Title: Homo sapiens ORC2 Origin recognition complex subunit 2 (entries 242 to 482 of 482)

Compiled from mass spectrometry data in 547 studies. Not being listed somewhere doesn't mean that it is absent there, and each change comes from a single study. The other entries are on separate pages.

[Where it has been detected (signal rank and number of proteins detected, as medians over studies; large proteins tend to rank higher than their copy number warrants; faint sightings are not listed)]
  HaCaT cells (Homo sapiens with Human alphaherpesvirus 1) | rank 3200 of 5800 (1 study)
  HFFF-TERT fibroblasts (Homo sapiens with Human betaherpesvirus 5) | rank 3600 of 7000 (2 studies, 3400 to 3800)
  trophoblast stem cells | rank 3100 of 5200 (2 studies, 2700 to 3500)
  HPAC cells | rank 3400 of 6100 (1 study)
  Hs 578T cells | rank 3200 of 5500 (1 study)
  pancreatic cancer cells | rank 3400 of 6300 (3 studies, 2400 to 3700)
  AGS cells | rank 3500 of 6500 (2 studies)
  enteroids | rank 3400 of 6300 (1 study)
  NCI-H1975 cells | rank 3900 of 7900 (1 study)
  SNU-387 cells | rank 3500 of 6300 (2 studies, 2400 to 4600)
  SK-MEL-2 cells | rank 3500 of 6600 (1 study)
  BT-20 cells | rank 4000 of 8100 (1 study)
  colorectal tumor | rank 4000 of 8000 (2 studies, 2400 to 5500)
  keratinocytes | rank 2900 of 4200 (1 study)
  prostate cancer cells | rank 3700 of 7100 (3 studies, 1100 to 4100)
  leukemic stem/progenitor cells | rank 4000 of 7800 (1 study)
  LNCaP cells | rank 3900 of 7400 (2 studies, 3700 to 4000)
  HEK293A cells | rank 3000 of 4400 (1 study)
  1BR3-hTERT cells | rank 3900 of 7400 (1 study)
  tumor | rank 3500 of 6200 (1 study)
  KM12 cells | rank 3400 of 5500 (2 studies, 2500 to 4200)
  embryoid bodies | rank 3800 of 7200 (1 study)
  tumor pericytes | rank 3400 of 5600 (1 study)
  CD4+CCR6+ T cells | rank 3200 of 5000 (1 study)
  IMR-90 cells | rank 3900 of 7500 (1 study)
  LPS141 cells | rank 3700 of 6600 (1 study)
  MFM223 and MDA-MB-231 cells | rank 3800 of 6900 (1 study)
  SK-MEL-239 cells | rank 3200 of 4700 (1 study)
  EGI-1 cells | rank 3500 of 5800 (1 study)
  peripheral blood leukemia cells | rank 3500 of 5800 (1 study)
  cultured breast cell line | rank 3900 of 6900 (1 study)
  HCCLM3 cells | rank 3600 of 5800 (1 study)
  MDA-MB-231-LM2 cells | rank 3500 of 5600 (1 study)
  T47D cells | rank 3900 of 6900 (1 study)
  AC16 cells | rank 3800 of 6500 (2 studies, 3600 to 4000)
  ES-2 cells | rank 3300 of 4800 (1 study)
  iPSC-derived neural cells | rank 4300 of 8300 (1 study)
  LM2 cells | rank 4100 of 7400 (1 study)
  A375 cells | rank 4000 of 7100 (6 studies, 3500 to 5000)
  Capan-2 cells | rank 3300 of 4900 (1 study)
  colon organoids | rank 4100 of 7500 (1 study)
  AML cells | rank 3500 of 5400 (2 studies, 3200 to 3800)
  mesangial cells | rank 4000 of 6800 (1 study)
  H441 cells | rank 4200 of 7600 (3 studies, 1700 to 4300)
  ARPE-19 cells | rank 4400 of 8300 (1 study)
  LS180 cells | rank 5000 of 11000 (1 study)
  MD55A3 cells | rank 4200 of 7700 (1 study)
  DKFZ-BT40 cells | rank 3600 of 5600 (1 study)
  SW1990 cells | rank 4000 of 7000 (1 study)
  IGROV1 cells | rank 3500 of 5200 (1 study)
  cancer-associated fibroblasts | rank 3900 of 6400 (1 study)
  OECM-1 cells | rank 4000 of 6700 (1 study)
  cerebral organoids | rank 3900 of 6500 (2 studies, 3800 to 4100)
  mesenchymal stem cells | rank 4200 of 7200 (2 studies, 3600 to 4700)
  A375R cells | rank 3700 of 5600 (1 study)
  double-positive cells | rank 3700 of 5800 (1 study)
  SKOV3-IP1 cells | rank 3900 of 6300 (1 study)
  renal proximal tubular epithelial cells (Homo sapiens with BK polyomavirus) | rank 4300 of 7500 (1 study)
  induced neurons | rank 4300 of 7600 (3 studies, 2500 to 4600)
  intestinal epithelial cell monolayers | rank 3700 of 5500 (1 study)
  mammary xenograft tumor (Homo sapiens with Mus musculus) | rank 4500 of 8100 (1 study)
  pelvis bone marrow | rank 3700 of 5500 (1 study)
  neurons | rank 3800 of 5800 (1 study)
  A549-ACE2 cells (Homo sapiens with Severe acute respiratory syndrome-related coronavirus) | rank 3800 of 5700 (1 study)
  LS174T cells | rank 3900 of 6000 (1 study)
  PEO1 cells | rank 4000 of 6300 (1 study)
  kidney tubular epithelial cells | rank 4900 of 9200 (1 study)
  THP-1 macrophages | rank 4300 of 7100 (1 study)
  SCaBER cells | rank 3700 of 5400 (1 study)
  U-87 MG cells | rank 4600 of 7900 (2 studies, 4000 to 5100)
  peripheral blood AML blasts | rank 3800 of 5500 (1 study)
  THP-1 macrophages (Homo sapiens with Vaccinia virus) | rank 4400 of 7200 (1 study)
  fibroblasts | rank 4400 of 7200 (2 studies, 4000 to 4700)
  renal proximal tubular epithelial cells | rank 4500 of 7500 (1 study)
  EBC-1 cells | rank 4300 of 7100 (1 study)
  KM12C cells | rank 4200 of 6800 (1 study)
  iPSC-derived neuronal cells | rank 4500 of 7600 (1 study)
  urothelial cells (Homo sapiens with BK polyomavirus) | rank 4500 of 7500 (1 study)
  urothelial cells | rank 4500 of 7500 (1 study)
  HUVEC | rank 4800 of 8500 (3 studies, 3700 to 5700)
  glioblastoma cells | rank 4900 of 8700 (2 studies, 3100 to 6600)
  TEX cells | rank 4400 of 6800 (1 study)
  placenta barrier model | rank 4500 of 7000 (1 study)
  pericytes | rank 4400 of 6500 (1 study)
  umbilical vein endothelial cells | rank 4400 of 6500 (1 study)
  N/TERT-1 keratinocytes | rank 4500 of 6900 (1 study)
  RCC4 cells | rank 4300 of 6300 (1 study)
  pericytes (Homo sapiens with Human immunodeficiency virus 1 with Severe acute respiratory syndrome coronavirus 2) | rank 4400 of 6500 (1 study)
  metastatic pancreatic ductal adenocarcinoma tumor | rank 4600 of 7000 (1 study)
  HFFF-TERT fibroblasts (Homo sapiens with human cytomegalovirus) | rank 4900 of 7300 (1 study)
  ovarian tumor | rank 5200 of 8100 (2 studies, 4900 to 5500)
  lentoid bodies | rank 5500 of 8700 (1 study)
  brain endothelial cells | rank 5500 of 8500 (1 study)
  cholangiocytes | rank 5200 of 7500 (1 study)
  aortic endothelial cells | rank 5700 of 8600 (1 study)
  lung | rank 6000 of 8800 (1 study)

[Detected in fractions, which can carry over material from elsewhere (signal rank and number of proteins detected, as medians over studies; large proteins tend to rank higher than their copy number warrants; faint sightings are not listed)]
  Huh7 cells, nucleus | rank 440 of 4200 (1 study)
  HCT116 cells, nucleus | rank 560 of 4700 (1 study)
  HEK293T cells, gel filtration complex fractions | rank 370 of 1500 (1 study)
  BEAS-2B cells, nucleus | rank 720 of 3600 (1 study)
  naive pluripotent stem cells, chromatin | rank 940 of 5600 (1 study)
  HEK293 cells, chromatin | rank 1000 of 4500 (1 study)
  glioblastoma cells, mitochondria-associated membranes | rank 1400 of 7500 (1 study)
  HEK293F cells, nucleus | rank 1200 of 5100 (1 study)
  K562 cells, NP-40-soluble fraction | rank 1400 of 5400 (1 study)

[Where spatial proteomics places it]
  nucleus | NCI-H1568 cells, NCI-H1975 cells, NCI-H2009 cells, NCI-H727 cells, U2OS cells, HEK293 cells, iNeurons
  chromatin | U2OS cells, A549 cells

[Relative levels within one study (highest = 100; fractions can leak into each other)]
  embryonic stem cells 100, embryoid bodies 78, foreskin fibroblasts 45
  SKM-1 cells 100, UT-7 cells 96, HEL92.1.7 cells 87, RS4;11 cells 71, down to KG-1a cells 40
  KYSE-270 cells 100, SU.86.86 cells 75, COR-L24 cells 64, TT cells 36
  induced pluripotent stem cells 100, HUVEC 29, iPSC-derived endothelial cells 10
  Hep3B cells 100, Huh7 cells 100, HLF cells 96, HLE cells 93, down to SNU-387 cells 47
  Panc 10.05 cells 100, AsPC-1 cells 84, HPAC cells 53, SW1990 cells 35, down to MIA PaCa-2 cells 33
  Huh7 cells 100, Hep3B cells 100, HLF cells 95, HLE cells 92, down to SNU-387 cells 46
  GIN8 cells 100, GIN31 cells 57, GIN28 cells 53, astrocytes 42
  fractions of neural stem cells: nucleus 100, whole 27, cytosol 12
  K562 cells 100, MOLM-16 cells 64, NOMO-1 cells 34
  fractions of HEK293T cells: whole 100, microsomes 84, REEP5-positive ER membrane vesicles 50

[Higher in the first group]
  crude chromatin fraction of human HEK293 cells; heat shock vs control: 2.5-fold (n=3)
  crude chromatin fraction of human HEK293 cells; heat shock followed by recovery vs control: 2.1-fold (n=3)
  human induced pluripotent stem cells 201B7 vs human dermal fibroblasts HDF1388 in culture; iPSC 201B7 vs parental dermal fibroblasts: 9.5-fold (n=3)
  laser-microdissected cells from formalin-fixed prostate tissue of a patient with signet ring cell carcinoma; signet ring carcinoma cells vs non-cancerous epithelial cells: 1.6-fold (n=3)
  human induced pluripotent stem cell-derived retinal pigment epithelium monolayers; 48 h after enzymatic dissociation vs undissociated monolayer: 1.3-fold (n=3)
  tissue-engineered human veins; reconditioning with whole blood vs decellularized: 1.6-fold (n=15)

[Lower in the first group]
  human 1BR3-hTERT immortalized fibroblasts; 6 Gy irradiation (48 h) vs untreated, in PBRM1 knockout cells: 1.5-fold (n=2)
  human 22Rv1 prostate cancer cells; PeS-9 (4 µM, 48 h) vs DMSO vehicle: 1.9-fold (n=3)
  human A549 lung adenocarcinoma cells; bleomycin (60 ug/mL, 72 h) vs DMSO control: 1.7-fold (n=5)
  human cerebral organoids derived from stem cells; day 43 vs day 0 of differentiation: 1.6-fold (n=4)
  human cerebral organoids derived from stem cells; day 70 vs day 0 of differentiation: 2.1-fold (n=4)
  human cerebral organoids derived from stem cells; day 120 vs day 0 of differentiation: 2.5-fold (n=4)
  10-week cortical organoids differentiated from human induced pluripotent stem cells vs human induced pluripotent stem cells (UCLiOO017-A-1 line); cortical organoids (IDMA medium) vs undifferentiated iPSCs: 21-fold (n=3)
  embryoid bodies differentiated from human HS980 embryonic stem cells vs human HS980 embryonic stem cells; embryoid body differentiation vs undifferentiated stem cells: 1.3-fold (n=3)
  human HCC827 lung adenocarcinoma cells; gefitinib-resistant HCC827/GR vs parental HCC827: 1.8-fold (n=3)
  human HCT116 cells; indisulam (24 h) vs DMSO: 1.5-fold (n=6)
  human HCT116 colorectal cancer cells; CSC-enriched spheroids in serum-free 3D culture vs adherent parental cells in serum-containing medium: quantified only in parental adherent (n=3)
  human HEK293T cells; cysteine-free medium vs complete medium (24 h): 1.7-fold (n=4)
  human HEK293T cells; MG132 vs DMSO in complete medium: 1.6-fold (n=4)
  human HEK293T cells; MG132 vs DMSO in cysteine-free medium: 1.8-fold (n=4)
  NP-40-insoluble fraction of human IMR90 lung fibroblasts; replicative senescent vs proliferative: 1.7-fold (n=4)
  NP-40-insoluble fraction of human IMR90 lung fibroblasts; replicative senescent vs proliferative, both ATP-supplemented: 1.7-fold (n=4)
  NP-40-soluble fraction of human IMR90 lung fibroblasts; replicative senescent vs proliferative: 1.6-fold (n=4)
  NP-40-soluble fraction of human IMR90 lung fibroblasts; replicative senescent vs proliferative, both ATP-supplemented: 1.6-fold (n=4)
  total lysate of human IMR90 lung fibroblasts; replicative senescent vs proliferative: 1.7-fold (n=4)
  proliferative early-passage human IMR90 lung fibroblasts; Inflachromene (5 days) vs untreated: 2.1-fold (n=3)
  proliferative early-passage human IMR90 lung fibroblasts; DMAG-17 (3 days) vs untreated: 1.9-fold (n=3)
  proliferative early-passage human IMR90 lung fibroblasts; serum starvation (0.01% FBS, 1 day) vs complete medium: 2.3-fold (n=3)
  induced hepatocytes differentiated from human iPSCs in culture vs human induced pluripotent stem cells; induced hepatocytes vs iPSCs, both control: 4.1-fold (n=5)
  human hiPSC-derived Ngn2-induced neurons vs human hiPSCs; Ngn2-induced neurons (18 days) vs hiPSCs: 4.9-fold (n=2)
  H9 human embryonic stem cells differentiating into induced neurons by NGN2 induction; day 1 vs day 0 of neuronal differentiation: 1.3-fold (n=2)
  H9 human embryonic stem cells differentiating into induced neurons by NGN2 induction; day 2 vs day 0 of neuronal differentiation: 1.7-fold (n=2)
  H9 human embryonic stem cells differentiating into induced neurons by NGN2 induction; day 4 vs day 0 of neuronal differentiation: 2.2-fold (n=2)
  H9 human embryonic stem cells differentiating into induced neurons by NGN2 induction; day 6 vs day 0 of neuronal differentiation: 2.6-fold (n=2); this study has 3 more such comparisons
  human iPSC-derived NGN2-induced glial-free excitatory neurons (igNeurons) differentiated from iPSCs; day 40 neurons vs undifferentiated iPSCs: quantified only in iPSC day 0 (n=3)
  human iPSC-derived cells carrying doxycycline-inducible NGN2, cultured feeder-free; day 7 of neuronal induction vs undifferentiated iPSCs: 3-fold (n=3)
  human iPSC-derived cells carrying doxycycline-inducible NGN2, cultured feeder-free; day 14 of neuronal induction vs undifferentiated iPSCs: 2.7-fold (n=3)
  human iPSC-derived cardiomyocytes; day 60 vs day 5 of maturation, wild type: 7-fold (n=3)
  human iPSC-derived cardiomyocytes; day 60 vs day 5 of maturation, cTnC D65A mutant: 12-fold (n=3)
  human iPSC-derived endothelial cells vs human induced pluripotent stem cells; iPSC-derived endothelial cells (day 21) vs undifferentiated iPSCs: 7.8-fold (n=3)
  human induced pluripotent stem cells differentiated into keratinocytes in culture; day 17 of differentiation vs day 0: 3.1-fold (n=5)
  human KOLF2.1J iPSCs differentiated into neurons in culture; day 3 of neuronal differentiation vs undifferentiated iPSCs: 1.6-fold (n=5)
  human KOLF2.1J iPSCs differentiated into neurons in culture; day 7 of neuronal differentiation vs undifferentiated iPSCs: 3.1-fold (n=5)
  human KOLF2.1J iPSCs differentiated into neurons in culture; day 10 of neuronal differentiation vs undifferentiated iPSCs: 3.2-fold (n=5)
  human KOLF2.1J iPSCs differentiated into neurons in culture; day 14 of neuronal differentiation vs undifferentiated iPSCs: 4.1-fold (n=5); this study has 2 more such comparisons
  human NGN3-inducible iPSC-derived neurons (NGN3m line) differentiated in culture; day 5 vs day 0 of doxycycline-induced NGN3 differentiation: 2.3-fold (n=3)
  human NGN3-inducible iPSC-derived neurons (NGN3m line) differentiated in culture; day 5 vs day 3 of doxycycline-induced NGN3 differentiation: 1.8-fold (n=3)
  human Ff-I01 iPSCs differentiated into hepatocyte-like cells in 2D culture; day 11 of differentiation vs day 0 iPSCs: 1.9-fold (n=3)
  human Ff-I01 iPSCs differentiated into hepatocyte-like cells in 2D culture; day 13 of differentiation vs day 0 iPSCs: 3.3-fold (n=3)
  human Ff-I01 iPSCs differentiated into hepatocyte-like cells in 2D culture; day 17 of differentiation vs day 0 iPSCs: 4.4-fold (n=2)
  human Ff-I01 iPSCs differentiated into hepatocyte-like cells in 2D culture; day 21 of differentiation vs day 0 iPSCs: 5.2-fold (n=3)
  NP-40-soluble proteins of human K562 cells; heat shock (0 h recovery) vs mock shock: 1.4-fold (n=3)
  NP-40-soluble proteins of human K562 cells; heat shock (1 h recovery) vs mock shock: 1.3-fold (n=3)
  human LNCaP prostate cancer cells vs human RWPE-1 benign prostate epithelial cells; LNCaP prostate cancer cells vs benign RWPE-1 cells, both in MEM: 1.6-fold (n=3)
  human LNCaP cells grown in charcoal-stripped serum medium; 10 nM R1881 vs ethanol vehicle: 2.8-fold (n=3)
  human LUHMES cells differentiated towards neurons in culture; day 15 of differentiation vs day 0, wild type: 2.2-fold (n=3)
  human MCF7 breast cancer cells; STARD7 shRNA knockdown vs control shRNA: 2.1-fold (n=3)
  human MDA-MB-231 breast cancer cells; palbociclib (7 days) vs DMSO, in serum-containing medium: 1.8-fold (n=2)
  human MDA-MB-231 breast cancer cells; palbociclib (7 days) vs DMSO, serum-free medium for the last 24 h: 1.6-fold (n=3)
  human OE33 oesophageal adenocarcinoma cells; radioresistant OE33R vs parental radiosensitive OE33P: 1.9-fold (n=4)
  human OMM2.5 uveal melanoma cells expressing Cas9 with a doxycycline-inducible CDS2 sgRNA; doxycycline-induced CDS2 knockout vs DMSO vehicle: 1.3-fold (n=3)
  pancreatic cells differentiated in vitro from human embryonic stem cell line HUES8; day 59 duct-like organoids vs day 13 pancreatic progenitors: 1.5-fold (n=3)
  human PC3 cells; compound T (48 h) vs DMSO: 1.5-fold (n=3)
  human ReNcell neural stem cells differentiated into neurons; day 3 vs day 0 of neuronal induction, 2D culture: 1.6-fold (n=2)
  human ReNcell neural stem cells differentiated into neurons; day 8 vs day 0 of neuronal induction, 2D culture: 1.9-fold (n=2)
  human ReNcell neural stem cells differentiated into neurons; day 18 vs day 0 of neuronal induction, 2D culture: 2-fold (n=2)
  human RPE1 cells arrested in G1 with palbociclib; palbociclib 6 days vs 2 days: 1.5-fold (n=3)
  human SH-SY5Y neuroblastoma cells; heterozygous USP7 knockout vs wild type, differentiated: 1.8-fold (n=3)
  human SH-SY5Y neuroblastoma cells; FT671 vs DMSO, undifferentiated: 2.5-fold (n=3)
  human SH-SY5Y neuroblastoma cells; retinoic acid in 10% FBS for 6 days vs undifferentiated: 1.7-fold (n=3)
  human SH-SY5Y neuroblastoma cells; retinoic acid then retinoic acid plus TPA in 10% FBS for 6 days vs undifferentiated: 1.8-fold (n=3)
  human SH-SY5Y neuroblastoma cells; differentiation for 10 days vs undifferentiated, wild type: 2-fold (n=3)
  PMA-differentiated human THP-1 macrophages vs human THP-1 cells; PMA-differentiated M0 macrophages vs undifferentiated THP-1 monocytes: 2-fold (n=3)

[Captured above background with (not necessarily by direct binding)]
  streptavidin pull-downs of biotinylated proteins from human A549 cells expressing BRD9-TurboID vs streptavidin pull-downs of biotinylated proteins from human A549 cells expressing mCherry-TurboID; BRD9-TurboID vs mCherry-TurboID control: 2.2-fold (n=3)
  streptavidin pull-downs of biotinylated proteins from human AD-293 cells transiently expressing BirA* fusions, grown with biotin; BirA*-TLK2 pull-down vs BirA* alone: 2.4-fold (n=9)
  anti-HA pull-downs from formaldehyde-crosslinked human HAP1 cells; SRBD1-HA pull-down vs parental cells without HA tag: 2.3-fold (n=4)
  streptavidin pull-downs of biotinylated proteins from human HEK293 Flp-In T-REx cells expressing Myc-UltraID constructs; full-length RNPS1-UltraID vs NLS-UltraID control: quantified only in RNPS1 full-length (n=4)
  streptavidin pull-downs from human HEK293 cells; EHMT2-BirA*Flag pull-down vs BirA*Flag alone: 3.4-fold (n=3)
  streptavidin pull-downs from human HEK-293 cells expressing AP-ubiquitin and BirA constructs; BirA-RAD18 vs BirA control, both UV-exposed with biotin: 2.7-fold (n=3)
  pull-downs from the nuclear fraction of DSP-crosslinked human HEK293-F cells; anti-CCT3 IP vs mock IgG IP, nuclear fraction: quantified only in nucleus CCT3 (n=4)
  streptavidin pull-downs after antibody-targeted ProtA-Turbo biotinylation in human MCF7 cells; H3K9me3-targeted ProtA-Turbo vs IgG-targeted control: quantified only in H3K9me3 targeted (n=3)
  anti-telomere-factor ChIP pull-downs of crosslinked chromatin from human U2OS cells; TRF2 ChIP vs IgG ChIP: quantified only in TRF2 ChIP (n=4)
  anti-TRF2 ChIP from crosslinked human U2OS cells vs anti-IgG ChIP from crosslinked human U2OS cells; TRF2 ChIP vs IgG ChIP: quantified only in TRF2 ChIP (n=4)
  streptavidin pull-downs from human U2OS Flp-In T-REx cells expressing TurboID fusions, induced with tetracycline for 24 h; TurboID-TAp53β pull-down vs TurboID alone: 3.4-fold (n=3)
  streptavidin pull-downs from human U2OS Flp-In T-REx cells expressing TurboID fusions, induced with tetracycline for 24 h; TurboID-Δ133p53α pull-down vs TurboID alone: 3.1-fold (n=3)
  streptavidin pull-downs from human U2OS Flp-In T-REx cells expressing TurboID fusions, induced with tetracycline for 24 h; TurboID-Δ40p53α pull-down vs TurboID alone: 5.4-fold (n=3)

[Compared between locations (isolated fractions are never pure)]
  Homo sapiens; cancer-associated fibroblasts vs cancer cell lines: 2.6-fold lower (n=3)
  Homo sapiens CD4+ T cells; nucleus vs cytosol, resting cells: 3.6-fold higher (n=3)
  Homo sapiens; foreskin fibroblasts vs HS980 embryonic stem cells: 2.2-fold lower (n=3)
  Homo sapiens; HCT116 vs HCT15 cells, both with BSA vehicle: 2.2-fold higher (n=6)
  Homo sapiens HEK293F cells; nuclear fraction vs cytoplasmic fraction: 4.2-fold higher (n=4)
  Homo sapiens; HT-29 cells vs iPSCs: 1.3-fold lower (n=3)
  Homo sapiens; HUVECs vs iPSCs: 3.5-fold lower (n=3)
  human neural stem cells; nucleus vs whole cell input: 3.6-fold higher (n=4)
  human neural stem cells; nucleus vs cytosol: 8-fold higher (n=4)

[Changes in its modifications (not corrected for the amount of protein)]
  S122 phosphorylation (Q13416): human retinal pigment epithelial cells; okadaic acid vs untreated: 1.7-fold higher (n=3)
  S143 phosphorylation (Q13416): human PANC-1 pancreatic carcinoma cells; vvDD-IL2 vaccinia virus infection vs mock: 1.3-fold higher (n=4)
  S280 phosphorylation (Q13416): human pluripotent stem cells differentiating into cerebral organoids; 8 days vs 0 min of differentiation: 1.5-fold lower (n=4)
  T116 phosphorylation (Q13416): human BL-2 Burkitt lymphoma cells; 30 min anti-IgM stimulation vs unstimulated, both with DMSO solvent: 1.8-fold lower (n=2)
  T116 phosphorylation (Q13416): human DLD-1 cells; 10% serum (10 min) vs untreated: 2.2-fold lower (n=4)
  T116 phosphorylation (Q13416): human NCI-H358 lung cancer cells; MRTX1257 (24 h) vs DMSO: 1.8-fold lower (n=4)
  T116 phosphorylation (Q13416): human PANC-1 pancreatic carcinoma cells; vvDD-IL2 vaccinia virus infection vs mock: 1.6-fold lower (n=4)
  T116 phosphorylation (Q13416): human pluripotent stem cells differentiating into cerebral organoids; 4 days vs 0 min of differentiation: 1.6-fold lower (n=4)
  T116 phosphorylation (Q13416): human SW-480 colorectal adenocarcinoma cells; LB-100 (4 µM, 12 h) vs untreated: 2.2-fold higher (n=4)
  T116 phosphorylation (Q13416): human SW837 colorectal cancer cells; MRTX1257 (24 h) vs DMSO: 1.7-fold lower (n=4)
  T226 phosphorylation (Q13416): human 5637 bladder cancer cells; hypoxia and glucose deprivation vs normoxia and glucose-replete: 2.3-fold lower (n=3)
  T226 phosphorylation (Q13416): human BL-2 Burkitt lymphoma cells; 30 min anti-IgM stimulation vs unstimulated, both with DMSO solvent: 2-fold lower (n=2)
  T226 phosphorylation (Q13416): human cardiac myocytes (HCM) in culture; 10% serum (10 min) vs untreated: 2.1-fold lower (n=4)
  T226 phosphorylation (Q13416): FACS-sorted erythroid cells from in vitro differentiation of human CD34+ hematopoietic stem and progenitor cells; orthochromatic stage vs polychromatophilic stage: 5.7-fold lower (n=4)
  T226 phosphorylation (Q13416): human NCI-H358 lung cancer cells; MRTX1257 (24 h) vs DMSO: 2.4-fold lower (n=4)
  T226 phosphorylation (Q13416): human HCT116 cells; Salmonella infection (30 min) vs uninfected: 2-fold lower (n=3)
  T226 phosphorylation (Q13416): human HCT116 cells; Salmonella infection (2 h) vs uninfected: 1.9-fold lower (n=3)
  T226 phosphorylation (Q13416): human MIA PaCa-2 pancreatic cancer cells; MRTX1257 (24 h) vs DMSO: 3-fold lower (n=4)
  T226 phosphorylation (Q13416): human MIA PaCa-2 cells; 10% serum (10 min) vs untreated: 1.7-fold lower (n=4)
  T226 phosphorylation (Q13416): human MM.1S multiple myeloma cells; 18 nM carfilzomib (24 h) vs DMSO: 4.8-fold lower (n=3)
  T226 phosphorylation (Q13416): human PANC-1 pancreatic carcinoma cells; vvDD-IL2 vaccinia virus infection vs mock: 1.7-fold lower (n=4)
  T226 phosphorylation (Q13416): human pancreatic ductal adenocarcinoma cells; copanlisib (24 h) vs vehicle control (24 h): 3.4-fold lower (n=3)
  T226 phosphorylation (Q13416): human pancreatic ductal adenocarcinoma cells; copanlisib plus subasumstat (24 h) vs vehicle control (24 h): 3.1-fold lower (n=3)
  T226 phosphorylation (Q13416): human pluripotent stem cells differentiating into cerebral organoids; 4 days vs 0 min of differentiation: 1.7-fold lower (n=4)
  T226 phosphorylation (Q13416): human pluripotent stem cells differentiating into cerebral organoids; 8 days vs 0 min of differentiation: 1.9-fold lower (n=4)
  T226 phosphorylation (Q13416): human SW-480 colorectal adenocarcinoma cells; LB-100 (4 µM, 12 h) vs untreated: 1.6-fold higher (n=4)
  T226 phosphorylation (Q13416): human SW837 colorectal cancer cells; MRTX1257 (24 h) vs DMSO: 1.6-fold lower (n=4)
  T226 phosphorylation (Q13416): human U251 glioblastoma cells; 10 µM ALGERNON (72 h) vs untreated: 1.5-fold higher (n=4)